== SAUSA300_0439, Cytosolic protein in Staphylococcus aureus ==

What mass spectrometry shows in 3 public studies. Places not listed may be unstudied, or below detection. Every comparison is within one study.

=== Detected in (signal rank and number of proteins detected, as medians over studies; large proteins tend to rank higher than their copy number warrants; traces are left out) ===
* cultured cells [no. 1200 of 1900 (2 studies, 1200 to 1300)]

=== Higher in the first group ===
* growth on bovine serum vs growth on BHI, in Staphylococcus aureus JE2 (MRSA) cultures grown on agar: 4x (n=5)
* growth in milk vs growth on BHI, in Staphylococcus aureus JE2 (MRSA) cultures grown on agar: 3.4x (n=5)